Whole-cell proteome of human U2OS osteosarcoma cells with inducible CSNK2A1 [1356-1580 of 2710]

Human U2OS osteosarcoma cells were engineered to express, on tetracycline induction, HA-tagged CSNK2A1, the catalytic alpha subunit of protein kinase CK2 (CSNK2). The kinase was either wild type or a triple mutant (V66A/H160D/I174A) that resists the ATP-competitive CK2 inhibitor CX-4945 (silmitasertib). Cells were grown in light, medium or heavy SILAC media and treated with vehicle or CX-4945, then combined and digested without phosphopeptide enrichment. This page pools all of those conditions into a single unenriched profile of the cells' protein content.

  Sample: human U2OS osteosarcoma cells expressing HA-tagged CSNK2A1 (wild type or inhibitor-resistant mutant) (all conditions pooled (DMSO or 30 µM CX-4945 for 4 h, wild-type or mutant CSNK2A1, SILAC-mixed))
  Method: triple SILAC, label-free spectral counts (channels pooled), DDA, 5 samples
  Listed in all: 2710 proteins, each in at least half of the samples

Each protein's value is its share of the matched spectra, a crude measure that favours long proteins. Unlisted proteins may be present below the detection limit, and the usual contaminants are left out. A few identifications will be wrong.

1356. GGCT – Gamma-glutamylcyclotransferase	150 ppm
1357. UBE2M – NEDD8-conjugating enzyme Ubc12	150 ppm
1358. PACSIN2 – Protein kinase C and casein kinase substrate in neurons protein 2	150 ppm
1359. PHPT1 – 14 kDa phosphohistidine phosphatase	150 ppm
1360. BZW2 – eIF5-mimic protein 1	140 ppm
1361. SPAG5 – Sperm-associated antigen 5	140 ppm
1362. LRRC40 – Leucine-rich repeat-containing protein 40	140 ppm
1363. GSDMD – Gasdermin-D	140 ppm
1364. G3BP2 – Ras GTPase-activating protein-binding protein 2	140 ppm
1365. HTATSF1 – 17S U2 SnRNP complex component HTATSF1	140 ppm
1366. PHF5A – PHD finger-like domain-containing protein 5A	140 ppm
1367. SMARCC1 – SWI/SNF complex subunit SMARCC1	140 ppm
1368. ETHE1 – Persulfide dioxygenase ETHE1, mitochondrial	140 ppm
1369. VAPB – Vesicle-associated membrane protein-associated protein B/C	140 ppm
1370. MYO6 – Unconventional myosin-VI	140 ppm
1371. ASPSCR1 – Tether containing UBX domain for GLUT4	140 ppm
1372. RPF2 – Ribosome production factor 2 homolog	140 ppm
1373. NUTF2 – Nuclear transport factor 2	140 ppm
1374. NIP7 – 60S ribosome subunit biogenesis protein NIP7 homolog	140 ppm
1375. FKBP10 – Peptidyl-prolyl cis-trans isomerase FKBP10	140 ppm
1376. GPKOW – G-patch domain and KOW motifs-containing protein	140 ppm
1377. CSTF1 – Cleavage stimulation factor subunit 1	140 ppm
1378. BCLAF1 – Bcl-2-associated transcription factor 1	140 ppm
1379. INF2 – Inverted formin-2	140 ppm
1380. NOL10 – Nucleolar protein 10	140 ppm
1381. ARMT1 – Damage-control phosphatase ARMT1	140 ppm
1382. SIN3A – Paired amphipathic helix protein Sin3a	140 ppm
1383. RSRC2 – Arginine/serine-rich coiled-coil protein 2	140 ppm
1384. NDUFS1 – NADH-ubiquinone oxidoreductase 75 kDa subunit, mitochondrial	140 ppm
1385. POGZ – Pogo transposable element with ZNF domain	140 ppm
1386. NTMT1 – N-terminal Xaa-Pro-Lys N-methyltransferase 1	140 ppm
1387. STAU2 – Double-stranded RNA-binding protein Staufen homolog 2	140 ppm
1388. LMAN2 – Vesicular integral-membrane protein VIP36	140 ppm
1389. CLUH – Clustered mitochondria protein homolog	140 ppm
1390. LRRC20 – Leucine-rich repeat-containing protein 20	140 ppm
1391. PDS5B – Sister chromatid cohesion protein PDS5 homolog B	140 ppm
1392. ZC3H11B/ZC3H11A – Zinc finger CCCH domain-containing protein 11B	140 ppm
1393. ARHGEF2 – Rho guanine nucleotide exchange factor 2	140 ppm
1394. SUCLG2 – Succinate--CoA ligase [GDP-forming] subunit beta, mitochondrial	140 ppm
1395. RCN1 – Reticulocalbin-1	140 ppm
1396. ADRM1 – Proteasomal ubiquitin receptor ADRM1	140 ppm
1397. PNPO – Pyridoxine-5'-phosphate oxidase	140 ppm
1398. CLINT1 – Clathrin interactor 1	140 ppm
1399. TESMIN – Tesmin	140 ppm
1400. EPHX1 – Epoxide hydrolase 1	140 ppm
1401. TUBG1/TUBG2 – Tubulin gamma-1 chain	140 ppm
1402. ZRANB2 – Zinc finger Ran-binding domain-containing protein 2	140 ppm
1403. RCL1 – RNA 3'-terminal phosphate cyclase-like protein	140 ppm
1404. SRRM1 – Serine/arginine repetitive matrix protein 1	130 ppm
1405. SRPRB – Signal recognition particle receptor subunit beta	130 ppm
1406. NT5DC1 – 5'-nucleotidase domain-containing protein 1	130 ppm
1407. POLD1 – DNA polymerase delta catalytic subunit	130 ppm
1408. FDFT1 – Squalene synthase	130 ppm
1409. CMAS – N-acylneuraminate cytidylyltransferase	130 ppm
1410. PPP5C – Serine/threonine-protein phosphatase 5	130 ppm
1411. ALDH9A1 – 4-trimethylaminobutyraldehyde dehydrogenase	130 ppm
1412. RFC1 – Replication factor C subunit 1	130 ppm
1413. MISP – Mitotic interactor and substrate of PLK1	130 ppm
1414. PLS1 – Plastin-1	130 ppm
1415. UBA5 – Ubiquitin-like modifier-activating enzyme 5	130 ppm
1416. HIKESHI – Protein Hikeshi	130 ppm
1417. PLBD2 – Putative phospholipase B-like 2	130 ppm
1418. HMGB3 – High mobility group protein B3	130 ppm
1419. CFL2 – Cofilin-2	130 ppm
1420. SMU1 – WD40 repeat-containing protein SMU1	130 ppm
1421. PPP6R1 – Serine/threonine-protein phosphatase 6 regulatory subunit 1	130 ppm
1422. MAP2K3 – Dual specificity mitogen-activated protein kinase kinase 3	130 ppm
1423. CAST – Calpastatin	130 ppm
1424. CNP – 2',3'-cyclic-nucleotide 3'-phosphodiesterase	130 ppm
1425. BCAM – Basal cell adhesion molecule	130 ppm
1426. ADD1 – Alpha-adducin	130 ppm
1427. ABLIM1 – Actin-binding LIM protein 1	130 ppm
1428. PTPN12 – Tyrosine-protein phosphatase non-receptor type 12	130 ppm
1429. M6PR – Cation-dependent mannose-6-phosphate receptor	130 ppm
1430. CEBPZ – CCAAT/enhancer-binding protein zeta	130 ppm
1431. S100A11 – Protein S100-A11	130 ppm
1432. QDPR – Dihydropteridine reductase	130 ppm
1433. CAMK2D/CAMK2A – Calcium/calmodulin-dependent protein kinase type II subunit delta	130 ppm
1434. DIDO1 – Death-inducer obliterator 1	130 ppm
1435. RING1 – E3 ubiquitin-protein ligase RING1	130 ppm
1436. SUCLG1 – Succinate--CoA ligase [ADP/GDP-forming] subunit alpha, mitochondrial	130 ppm
1437. SYNE1 – Nesprin-1	130 ppm
1438. GNAS – Guanine nucleotide-binding protein G(s) subunit alpha isoforms short	130 ppm
1439. ATP1B3 – Sodium/potassium-transporting ATPase subunit beta-3	130 ppm
1440. DLGAP5 – Disks large-associated protein 5	130 ppm
1441. SNW1 – SNW domain-containing protein 1	130 ppm
1442. RAB31 – Ras-related protein Rab-31	130 ppm
1443. ECI2 – Enoyl-CoA delta isomerase 2	130 ppm
1444. SLK – STE20-like serine/threonine-protein kinase	130 ppm
1445. CCNB1 – G2/mitotic-specific cyclin-B1	130 ppm
1446. NOMO3/NOMO1/NOMO2 – BOS complex subunit NOMO3	130 ppm
1447. HLA-B – HLA class I histocompatibility antigen, B alpha chain	130 ppm
1448. SLC7A5/SLC7A6/SLC7A7 – Large neutral amino acids transporter small subunit 1	130 ppm
1449. DAZAP1 – DAZ-associated protein 1	130 ppm
1450. COMMD9 – COMM domain-containing protein 9	130 ppm
1451. OGT – UDP-N-acetylglucosamine--peptide N-acetylglucosaminyltransferase 110 kDa subunit	130 ppm
1452. SF1 – Splicing factor 1	130 ppm
1453. AP3S1 – AP-3 complex subunit sigma-1	130 ppm
1454. MFAP1 – Microfibrillar-associated protein 1	130 ppm
1455. UGGT1 – UDP-glucose:glycoprotein glucosyltransferase 1	130 ppm
1456. ANP32B – Acidic leucine-rich nuclear phosphoprotein 32 family member B	130 ppm
1457. PFDN5 – Prefoldin subunit 5	130 ppm
1458. GINS2 – DNA replication complex GINS protein PSF2	130 ppm
1459. PAIP1 – Polyadenylate-binding protein-interacting protein 1	130 ppm
1460. RPL7L1 – Ribosomal protein uL30-like	130 ppm
1461. ABHD10 – Palmitoyl-protein thioesterase ABHD10, mitochondrial	130 ppm
1462. CUL4A – Cullin-4A	130 ppm
1463. CA2 – Carbonic anhydrase 2	130 ppm
1464. NAA40 – N-alpha-acetyltransferase 40	130 ppm
1465. NUP88 – Nuclear pore complex protein Nup88	130 ppm
1466. SERPINB6 – Serpin B6	130 ppm
1467. COX4I1 – Cytochrome c oxidase subunit 4 isoform 1, mitochondrial	130 ppm
1468. SSR1 – Translocon-associated protein subunit alpha	130 ppm
1469. GATAD2B – Transcriptional repressor p66-beta	130 ppm
1470. ITGB5 – Integrin beta-5	130 ppm
1471. PRKRA – Interferon-inducible double-stranded RNA-dependent protein kinase activator A	130 ppm
1472. FKBP1A – Peptidyl-prolyl cis-trans isomerase FKBP1A	130 ppm
1473. PPIL1 – Peptidyl-prolyl cis-trans isomerase-like 1	130 ppm
1474. GLIPR2 – Golgi-associated plant pathogenesis-related protein 1	130 ppm
1475. TSEN15 – tRNA-splicing endonuclease subunit Sen15	120 ppm
1476. DIAPH1 – Protein diaphanous homolog 1	120 ppm
1477. CHTF18 – Chromosome transmission fidelity protein 18 homolog	120 ppm
1478. RBM19 – Probable RNA-binding protein 19	120 ppm
1479. MRPS22 – Small ribosomal subunit protein mS22	120 ppm
1480. SYPL1 – Synaptophysin-like protein 1	120 ppm
1481. TRMT6 – tRNA (adenine(58)-N(1))-methyltransferase non-catalytic subunit TRM6	120 ppm
1482. SARNP – SAP domain-containing ribonucleoprotein	120 ppm
1483. CLPTM1 – Putative lipid scramblase CLPTM1	120 ppm
1484. CCDC6 – Coiled-coil domain-containing protein 6	120 ppm
1485. NUP50 – Nuclear pore complex protein Nup50	120 ppm
1486. AARSD1 – Alanyl-tRNA editing protein Aarsd1	120 ppm
1487. GRWD1 – Glutamate-rich WD repeat-containing protein 1	120 ppm
1488. NEXN – Nexilin	120 ppm
1489. GPC1 – Glypican-1	120 ppm
1490. PPIH – Peptidyl-prolyl cis-trans isomerase H	120 ppm
1491. DIABLO – Diablo IAP-binding mitochondrial protein	120 ppm
1492. GPX8 – Probable glutathione peroxidase 8	120 ppm
1493. PTK2 – Focal adhesion kinase 1	120 ppm
1494. NGDN – Neuroguidin	120 ppm
1495. TMED2 – Transmembrane emp24 domain-containing protein 2	120 ppm
1496. WDR3 – WD repeat-containing protein 3	120 ppm
1497. CORO7 – Coronin-7	120 ppm
1498. POLDIP3 – Polymerase delta-interacting protein 3	120 ppm
1499. PPP4R2 – Serine/threonine-protein phosphatase 4 regulatory subunit 2	120 ppm
1500. GFM1 – Elongation factor G, mitochondrial	120 ppm
1501. NOC3L – Nucleolar complex protein 3 homolog	120 ppm
1502. IST1 – IST1 homolog	120 ppm
1503. ADSS2 – Adenylosuccinate synthetase isozyme 2	120 ppm
1504. HEXA – Beta-hexosaminidase subunit alpha	120 ppm
1505. NDUFV1 – NADH dehydrogenase [ubiquinone] flavoprotein 1, mitochondrial	120 ppm
1506. RBM12B – RNA-binding protein 12B	120 ppm
1507. LTN1 – E3 ubiquitin-protein ligase listerin	120 ppm
1508. UBQLN4 – Ubiquilin-4	120 ppm
1509. PTGR2 – Prostaglandin reductase 2	120 ppm
1510. CISD2 – CDGSH iron-sulfur domain-containing protein 2	120 ppm
1511. SRSF11 – Serine/arginine-rich splicing factor 11	120 ppm
1512. ATP5F1C – ATP synthase F(1) complex subunit gamma, mitochondrial	120 ppm
1513. POLR2A – DNA-directed RNA polymerase II subunit RPB1	120 ppm
1514. STX7 – Syntaxin-7	120 ppm
1515. MEAK7 – MTOR-associated protein MEAK7	120 ppm
1516. RACGAP1 – Rac GTPase-activating protein 1	120 ppm
1517. ZNF326 – DBIRD complex subunit ZNF326	120 ppm
1518. KIF2A – Kinesin-like protein KIF2A	120 ppm
1519. RAB34 – Ras-related protein Rab-34	120 ppm
1520. DIS3 – Exosome complex exonuclease RRP44	120 ppm
1521. SCP2 – Sterol carrier protein 2	120 ppm
1522. GID8 – Glucose-induced degradation protein 8 homolog	120 ppm
1523. PODXL – Podocalyxin	120 ppm
1524. MORF4L1 – Mortality factor 4-like protein 1	120 ppm
1525. EIF1B/EIF1 – Eukaryotic translation initiation factor 1b	120 ppm
1526. RRP1B – Ribosomal RNA processing protein 1 homolog B	120 ppm
1527. SUPT6H – Transcription elongation factor SPT6	120 ppm
1528. AMPD2 – AMP deaminase 2	120 ppm
1529. CPSF7 – Cleavage and polyadenylation specificity factor subunit 7	120 ppm
1530. ARMCX3 – Armadillo repeat-containing X-linked protein 3	120 ppm
1531. TMEM126A – Transmembrane protein 126A	120 ppm
1532. MRPL38 – Large ribosomal subunit protein mL38	120 ppm
1533. EPS8L2 – Epidermal growth factor receptor kinase substrate 8-like protein 2	120 ppm
1534. CHMP4B – Charged multivesicular body protein 4b	120 ppm
1535. LSM2 – U6 snRNA-associated Sm-like protein LSm2	120 ppm
1536. CRK – Adapter molecule crk	120 ppm
1537. RNASEH2C – Ribonuclease H2 subunit C	120 ppm
1538. PDLIM5 – PDZ and LIM domain protein 5	120 ppm
1539. PATL1 – Protein PAT1 homolog 1	120 ppm
1540. PMPCB – Mitochondrial-processing peptidase subunit beta	120 ppm
1541. TMX1 – Thioredoxin-related transmembrane protein 1	120 ppm
1542. PQBP1 – Polyglutamine-binding protein 1	120 ppm
1543. SRPRA – Signal recognition particle receptor subunit alpha	120 ppm
1544. ADA – Adenosine deaminase	120 ppm
1545. NIF3L1 – NIF3-like protein 1	120 ppm
1546. FAM98A – Protein FAM98A	120 ppm
1547. DECR1 – 2,4-dienoyl-CoA reductase [(3E)-enoyl-CoA-producing], mitochondrial	120 ppm
1548. SLC25A1 – Tricarboxylate transport protein, mitochondrial	120 ppm
1549. ZNF428 – Zinc finger protein 428	120 ppm
1550. ACACB/ACACA – Acetyl-CoA carboxylase 2	120 ppm
1551. UBE4B – Ubiquitin conjugation factor E4 B	120 ppm
1552. SH3BGRL3 – SH3 domain-binding glutamic acid-rich-like protein 3	120 ppm
1553. KIFC1 – Kinesin-like protein KIFC1	120 ppm
1554. HMOX2 – Heme oxygenase 2	120 ppm
1555. DNTTIP2 – Deoxynucleotidyltransferase terminal-interacting protein 2	120 ppm
1556. TM9SF3 – Transmembrane 9 superfamily member 3	120 ppm
1557. TMX2 – Thioredoxin-related transmembrane protein 2	120 ppm
1558. NUP98 – Nuclear pore complex protein Nup98-Nup96	120 ppm
1559. GCSH – Glycine cleavage system H protein, mitochondrial	110 ppm
1560. UTP15 – U3 small nucleolar RNA-associated protein 15 homolog	110 ppm
1561. PDPR – Pyruvate dehydrogenase phosphatase regulatory subunit, mitochondrial	110 ppm
1562. EMC1 – ER membrane protein complex subunit 1	110 ppm
1563. NNT – NAD(P) transhydrogenase, mitochondrial	110 ppm
1564. FAM114A1 – Protein NOXP20	110 ppm
1565. DNAJC13 – DnaJ homolog subfamily C member 13	110 ppm
1566. CBFB – Core-binding factor subunit beta	110 ppm
1567. PCK2 – Phosphoenolpyruvate carboxykinase [GTP], mitochondrial	110 ppm
1568. ZC3H15 – Zinc finger CCCH domain-containing protein 15	110 ppm
1569. SF3A2 – Splicing factor 3A subunit 2	110 ppm
1570. CLIP1 – CAP-Gly domain-containing linker protein 1	110 ppm
1571. NUSAP1 – Nucleolar and spindle-associated protein 1	110 ppm
1572. MICALL1 – MICAL-like protein 1	110 ppm
1573. GSS – Glutathione synthetase	110 ppm
1574. GSK3B – Glycogen synthase kinase-3 beta	110 ppm
1575. ACAT2 – Acetyl-CoA acetyltransferase, cytosolic	110 ppm
1576. DERL1 – Derlin-1	110 ppm
1577. PAFAH1B1 – Platelet-activating factor acetylhydrolase IB subunit beta	110 ppm
1578. TUBGCP2 – Gamma-tubulin complex component 2	110 ppm
1579. NRAS/HRAS/KRAS – GTPase NRas	110 ppm
1580. RPS27L – Ribosomal protein eS27-like	110 ppm